# Nitric oxide synthase (NOS1) in Sus scrofa

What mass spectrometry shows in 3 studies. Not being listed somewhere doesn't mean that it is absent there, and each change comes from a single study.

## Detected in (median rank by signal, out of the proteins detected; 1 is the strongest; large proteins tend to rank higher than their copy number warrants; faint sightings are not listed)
- cerebral cortex | rank 1300 of 4600 (1 study)
- endometrium | rank 2000 of 5100 (1 study)
- caudate nucleus | rank 2200 of 5100 (1 study)
- pituitary gland | rank 3800 of 6400 (1 study)